# PAPLA1 (LD21067p) in Drosophila melanogaster

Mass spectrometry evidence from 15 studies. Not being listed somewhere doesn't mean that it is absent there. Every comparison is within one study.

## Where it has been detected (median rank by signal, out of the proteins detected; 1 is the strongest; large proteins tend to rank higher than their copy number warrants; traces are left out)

S2R+ cells: no. 300 of 4200 (1 study)
head: no. 1300 of 5300 (3 studies, 1200 to 1400)
prepupa: no. 1700 of 6900 (1 study)
midgut: no. 930 of 1900 (2 studies)
S2 cells: no. 840 of 1400 (1 study)
S2 cells (Drosophila melanogaster with Cricket paralysis virus): no. 850 of 1400 (1 study)
larva: no. 1700 of 5100 (2 studies, 1500 to 2000)
testis: no. 2100 of 5700 (1 study)

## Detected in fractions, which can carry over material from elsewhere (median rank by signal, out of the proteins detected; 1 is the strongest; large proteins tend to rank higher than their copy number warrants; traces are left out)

L2-4 cells, soluble nuclear extract: no. 960 of 3800 (1 study)
L2-4 cells, cytoplasm: no. 980 of 3300 (1 study)
L2-4 cells, membranes: no. 1100 of 3900 (1 study)

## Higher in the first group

P. entomophila infection (6 h) vs uninfected, in dissected guts of adult male Drosophila melanogaster: 1.8x (n=5)
P. entomophila infection (16 h) vs uninfected, in dissected guts of adult male Drosophila melanogaster: 1.9x (n=5)
P. entomophila infection (16 h) vs uninfected, in dissected guts of adult female Drosophila melanogaster: 2.3x (n=5)

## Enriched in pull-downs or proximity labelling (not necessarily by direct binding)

Golgi Mgat2-TurboID vs lacZ without TurboID, in NeutrAvidin pull-downs of biotinylated proteins from fat body of Drosophila melanogaster larvae 0 h after wing imaginal disc ablation: 6.9x (n=3)
cytosolic V5-TurboID vs lacZ without TurboID, in NeutrAvidin pull-downs of biotinylated proteins from fat body of Drosophila melanogaster larvae 0 h after wing imaginal disc ablation: 210x (n=3)
cytosolic V5-TurboID vs lacZ without TurboID, in NeutrAvidin pull-downs of biotinylated proteins from fat body of non-ablated Drosophila melanogaster larvae, sampled at the 0 h time point: 270x (n=3)
Golgi Mgat2-TurboID vs lacZ without TurboID, in NeutrAvidin pull-downs of biotinylated proteins from fat body of non-ablated Drosophila melanogaster larvae, sampled at the 6 h time point: 6.5x (n=3)
dSTING-MiniTurbo pull-down vs EGFP control, in streptavidin pull-downs of biotinylated proteins from Drosophila S2 cells: 12x (n=6)
MIM-Emerald pull-down vs yw control pull-down, in anti-GFP pull-downs from salivary glands of third instar Drosophila melanogaster larvae: 3.9x (n=4)